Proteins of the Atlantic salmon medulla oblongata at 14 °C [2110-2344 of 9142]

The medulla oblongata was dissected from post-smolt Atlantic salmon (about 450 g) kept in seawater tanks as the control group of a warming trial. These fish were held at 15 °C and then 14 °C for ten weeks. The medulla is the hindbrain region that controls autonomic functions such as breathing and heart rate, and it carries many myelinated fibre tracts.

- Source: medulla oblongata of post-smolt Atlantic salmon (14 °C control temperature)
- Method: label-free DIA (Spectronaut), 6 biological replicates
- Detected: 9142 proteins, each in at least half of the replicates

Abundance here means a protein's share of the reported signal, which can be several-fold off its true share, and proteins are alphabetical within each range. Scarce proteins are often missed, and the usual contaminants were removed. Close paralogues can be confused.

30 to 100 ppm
gene	protein_name
143B1	14-3-3 protein theta
ACBD7	Acyl-CoA-binding domain-containing protein 7
acoxl	Acyl-coenzyme A oxidase
ALDOB	Fructose-bisphosphate aldolase
armt1	Sugar phosphate phosphatase
atp5s	ATP synthase subunit s, mitochondrial isoform X2
BOLA2	BolA-like protein 2
BT3L4	Transcription factor BTF3
cf115	Costars family protein ABRACL
clybl	Citrate lyase subunit beta-like protein, mitochondrial
CNN1	Calponin
CNN3	Calponin
coq5	2-methoxy-6-polyprenyl-1,4-benzoquinol methylase, mitochondrial
COQ9	Ubiquinone biosynthesis protein
crat	Carnitine O-acetyltransferase
CSK22	Casein kinase II subunit alpha
csn4	COP9 signalosome complex subunit 4
CYBP	Calcyclin-binding protein
ech1	Delta(3,5)-Delta(2,4)-dienoyl-CoA isomerase, mitochondrial
EI2BG	Translation initiation factor eIF-2B subunit gamma
EIF3G	Eukaryotic translation initiation factor 3 subunit G
eif4a3	Eukaryotic initiation factor 4A-III
eml4	Echinoderm microtubule-associated protein-like 4 isoform X1
eps15l1	Epidermal growth factor receptor substrate 15-like 1 isoform X1
ERLN2	Erlin-2
ETFD	Electron transfer flavoprotein-ubiquinone oxidoreductase
FKB10	peptidylprolyl isomerase
gnas	Guanine nucleotide-binding protein G(S) subunit alpha isoform X1
GRB2	Growth factor receptor-bound protein 2
GSH0	GCS light chain
HINT1	Histidine triad nucleotide-binding protein 1
HPCL1	Hippocalcin-like protein 1
HPLN4	Hyaluronan and proteoglycan link protein 4
HS2ST	Heparan sulfate 2-O-sulfotransferase 1
IF2A	Eukaryotic translation initiation factor 2 subunit 1
LIN7B	Protein lin-7 homolog
LOC100286499	Intersectin-1 isoform X1
LOC100380644	calcium/calmodulin-dependent protein kinase
LOC100380749	Hypoxia up-regulated protein 1
LOC101448018	Eukaryotic translation initiation factor 5A
LOC106561933	MAP kinase-activating death domain protein
LOC106561943	Protein kinase C and casein kinase II substrate protein 3-like
LOC106561981	CKLF-like MARVEL transmembrane domain-containing protein 4 isoform X1
LOC106562223	small monomeric GTPase
LOC106562356	Importin-7-like
LOC106562493	Microtubule-associated protein 1A-like
LOC106562762	GTPase-activating Rap/Ran-GAP domain-like protein 3 isoform X1
LOC106563216	Stomatin-like protein 2, mitochondrial
LOC106563475	EH domain-containing protein 1-like
LOC106563529	Vesicular glutamate transporter 2.1-like
LOC106563606	Transgelin-3-like
LOC106563906	Cell adhesion molecule 2-like
LOC106563948	Mothers against decapentaplegic homolog
LOC106564086	A-kinase anchor protein 8-like isoform X1
LOC106564141	Protein tweety homolog
LOC106564260	cAMP-dependent protein kinase
LOC106564348	Tether containing UBX domain for GLUT4-like
LOC106564497	Low-density lipoprotein receptor-like
LOC106564899	Nascent polypeptide-associated complex subunit alpha, muscle-specific form-like
LOC106565469	Extended synaptotagmin-1-like
LOC106565669	Guanine nucleotide-binding protein G(K) subunit alpha-like
LOC106566112	Vesicular inhibitory amino acid transporter
LOC106566125	Cytochrome c oxidase subunit NDUFA4-like
LOC106566436	Crk-like protein
LOC106566785	Inosine-5'-monophosphate dehydrogenase
LOC106567057	Low-density lipoprotein receptor-related protein 1-like isoform X1
LOC106567155	Membrane cofactor protein-like isoform X1
LOC106567246	NMDA receptor synaptonuclear signaling and neuronal migration factor-like
LOC106567646	Opioid-binding protein/cell adhesion molecule-like isoform X1
LOC106568190	Small G protein signaling modulator 1-like isoform X1
LOC106568831	Pitrilysin metalloproteinase 1
LOC106568892	ATP-binding cassette sub-family D member 3-like isoform X1
LOC106568896	Polypyrimidine tract-binding protein 2-like
LOC106570021	Splicing factor, proline- and glutamine-rich-like isoform X1
LOC106570323	ATP-binding cassette sub-family F member 1-like
LOC106570670	Phosphatidylinositide phosphatase SAC1-B
LOC106570862	Carnitine O-acetyltransferase-like
LOC106571450	Epoxide hydrolase
LOC106571586	Heterogeneous nuclear ribonucleoprotein U-like
LOC106571977	Transketolase-like
LOC106572405	Neurofascin-like isoform X1
LOC106573083	Neuronal cell adhesion molecule-like isoform X1
LOC106573384	Hypoxanthine phosphoribosyltransferase
LOC106573635	Large neutral amino acids transporter small subunit 1-like
LOC106573862	Cystathionine gamma-lyase
LOC106575318	Calsequestrin
LOC106575554	Calcium-binding protein 39-like
LOC106575599	Tensin-like
LOC106576070	Non-muscle caldesmon-like isoform X1
LOC106576158	Sulfotransferase
LOC106576826	Nucleolysin TIAR-like isoform X1
LOC106577008	Bifunctional 3'-phosphoadenosine 5'-phosphosulfate synthase 2-like
LOC106577840	UPF0687 protein C20orf27 homolog
LOC106577878	Ubiquitin carboxyl-terminal hydrolase
LOC106578021	Purine nucleoside phosphorylase
LOC106578148	Cytochrome P450 26B1
LOC106578231	High mobility group protein B2-like
LOC106579474	MAP7 domain-containing protein 2-like isoform X1
LOC106579550	ER membrane protein complex subunit 9-like isoform X1
LOC106579709	Abl interactor 1-like isoform X1
LOC106579752	Phospholipid scramblase
LOC106579830	non-specific serine/threonine protein kinase
LOC106579923	Ectonucleoside triphosphate diphosphohydrolase 3-like
LOC106580487	Armadillo repeat protein deleted in velo-cardio-facial syndrome-like
LOC106580492	AP-3 complex subunit mu-2-like isoform X1
LOC106580677	NADPH--cytochrome P450 reductase
LOC106581539	Cell adhesion molecule 2-like isoform X1
LOC106582115	Nectin-4-like
LOC106582147	Splicing factor U2AF 35 kDa subunit isoform X1
LOC106582245	Succinate--CoA ligase
LOC106582647	Ubiquinol-cytochrome-c reductase complex assembly factor 1
LOC106582892	Sodium/hydrogen exchanger
LOC106583210	RuvB-like helicase
LOC106583219	Proliferation-associated protein 2G4-like
LOC106583224	GTP-binding protein Rheb
LOC106583413	WD repeat-containing protein 1-like isoform X1
LOC106583524	Metabotropic glutamate receptor 2-like
LOC106583712	Collagen alpha-1(II) chain isoform X1
LOC106583843	Histone deacetylase 11-like
LOC106583902	Calcium-transporting ATPase
LOC106583922	Protein arginine N-methyltransferase 1-like isoform X1
LOC106584303	Kininogen
LOC106584394	Fibronectin type III and SPRY domain-containing protein 1 isoform X1
LOC106584401	AP-3 complex subunit delta-1-like isoform X1
LOC106585420	Mitochondrial-processing peptidase subunit alpha-like
LOC106586030	Guanine nucleotide-binding protein G(I)/G(S)/G(O) subunit gamma-13-like isoform X1
LOC106586070	Collagen alpha-3(VI) chain-like
LOC106587180	Cytochrome b5-like
LOC106587249	Methylmalonyl-CoA epimerase, mitochondrial-like isoform X1
LOC106587580	Alpha-ketoglutarate-dependent dioxygenase FTO-like
LOC106587585	39S ribosomal protein L4, mitochondrial-like
LOC106587947	Tetraspanin
LOC106588405	E3 ubiquitin/ISG15 ligase TRIM25-like
LOC106588702	NADH dehydrogenase [ubiquinone] iron-sulfur protein 6, mitochondrial
LOC106589392	ATPase family AAA domain-containing protein 1-B
LOC106589535	Cold shock domain-containing protein C2-like
LOC106589763	Aspartate aminotransferase
LOC106590292	Leukocyte elastase inhibitor-like
LOC106591099	Uncharacterized protein LOC106591099 isoform X1
LOC106591672	Probable cationic amino acid transporter
LOC106592181	Collagen alpha-2(VI) chain-like
LOC106592363	Dual specificity mitogen-activated protein kinase kinase 1-like
LOC106594619	Microtubule-associated protein 2-like
LOC106596229	Proteasome-associated protein ECM29 homolog
LOC106598722	Protein phosphatase 1A isoform X1
LOC106600685	Transmembrane protein 11, mitochondrial isoform X1
LOC106600868	Sodium channel protein
LOC106601593	TBC1 domain family member 10B-like isoform X1
LOC106601690	GTP-binding protein 1-like isoform X1
LOC106602109	Huntingtin-like
LOC106602321	Ras GTPase-activating protein-binding protein 2-like isoform X2
LOC106602389	High mobility group protein B2-like isoform X1
LOC106602830	Protein NipSnap homolog 2-like
LOC106603153	Sodium/calcium exchanger 1-like
LOC106603476	Membrane-associated progesterone receptor component 1-like
LOC106603708	DNA-(apurinic or apyrimidinic site) lyase
LOC106603926	Heterogeneous nuclear ribonucleoprotein A/B-like isoform X2
LOC106604227	Glucosamine-6-phosphate isomerase
LOC106604328	BTB/POZ domain-containing protein KCTD12-like
LOC106604881	Protocadherin alpha-C2-like isoform X1
LOC106605617	Amyloid-like protein 1 isoform X1
LOC106605682	Basal cell adhesion molecule-like isoform X1
LOC106605787	Protein quaking-B-like isoform X1
LOC106605806	Cellular retinoic acid-binding protein 2-like
LOC106606314	Hepatocyte growth factor-regulated tyrosine kinase substrate
LOC106606496	Coronin
LOC106606500	heme oxygenase (biliverdin-producing)
LOC106606775	Rap1 GTPase-GDP dissociation stimulator 1-like
LOC106606779	Uncharacterized protein C19orf52-like
LOC106606967	Rho GDP-dissociation inhibitor 1-like isoform X2
LOC106607244	Phosphoinositide phospholipase C
LOC106607442	Adenylosuccinate lyase
LOC106607474	Neurabin-2-like
LOC106607728	5'-nucleotidase domain-containing protein 1-like isoform X1
LOC106607915	40S ribosomal protein S17
LOC106608052	1-phosphatidylinositol 4,5-bisphosphate phosphodiesterase beta-1-like
LOC106609072	Sodium/potassium/calcium exchanger 2-like isoform X1
LOC106609131	Transportin-3-like
LOC106609210	protein-tyrosine-phosphatase
LOC106609700	Ras-related protein Rab-8B
LOC106609716	Zinc finger protein 624-like
LOC106609848	Cullin-associated NEDD8-dissociated protein 1-like
LOC106611118	Syntaxin-binding protein 6-like isoform X1
LOC106611178	Protein FAM177A1-like
LOC106611764	Cationic amino acid transporter 3-like
LOC106612448	Cullin-3-like isoform X1
LOC106612467	Phosphodiesterase
LOC106613164	Ephexin-1-like isoform X1
LOC106613551	Cytochrome b-c1 complex subunit 6, mitochondrial-like isoform X1
LOC106613766	Elongation factor 2-like isoform X2
lzic	Protein LZIC isoform X1
macrod2	O-acetyl-ADP-ribose deacetylase MACROD2 isoform X1
mapk10	Stress-activated protein kinase JNK
MARE3	Microtubule-associated protein RP/EB family member 3
MDHC	Malate dehydrogenase
MEMO1	Protein MEMO1
mgarp	Protein MGARP isoform X1
MSRA	peptide-methionine (S)-S-oxide reductase
MSRB2	Peptide-methionine (R)-S-oxide reductase
MYL6B	Myosin light polypeptide 6B
ncoa5	Nuclear receptor coactivator 5 isoform X1
nt5c2	Cytosolic purine 5'-nucleotidase isoform X1
PA2G4	Proliferation-associated protein 2G4
PAK3	non-specific serine/threonine protein kinase
pgm2	phosphoglucomutase (alpha-D-glucose-1,6-bisphosphate-dependent)
PGTA	Geranylgeranyl transferase type-2 subunit alpha
PHKG2	phosphorylase kinase
pmge	Bisphosphoglycerate mutase isoform X1
PNPO	pyridoxal 5'-phosphate synthase
PP2AA	Serine/threonine-protein phosphatase
ppa1	inorganic diphosphatase
ppp1r7	Protein phosphatase 1 regulatory (Inhibitor) subunit 7
ppp2r5d	Serine/threonine protein phosphatase 2A regulatory subunit
PRDX4	Peroxiredoxin-4
PSME2	Proteasome activator complex subunit 2
PSPC1	Paraspeckle component 1
ptprn	Receptor-type tyrosine-protein phosphatase-like N isoform X1
QIL1	MICOS complex subunit MIC13
RHOB	Rho-related GTP-binding protein RhoB
RS17	40S ribosomal protein S17
RS5	40S ribosomal protein S5
ruvbl2	RuvB-like helicase
SC11A	Signal peptidase complex catalytic subunit SEC11
SORCN	Sorcin
tecr	very-long-chain enoyl-CoA reductase
TOM40	Mitochondrial import receptor subunit TOM40 homolog
TWF1	Twinfilin-1
txndc9	ATP binding protein associated with cell differentiation
txnrd2	thioredoxin-disulfide reductase
ubr4	E3 ubiquitin-protein ligase UBR4
UCHL3	Ubiquitin carboxyl-terminal hydrolase
UPP1	Uridine phosphorylase
uso1	General vesicular transport factor p115
vac14	Protein VAC14 homolog
VPS36	Vacuolar protein-sorting-associated protein 36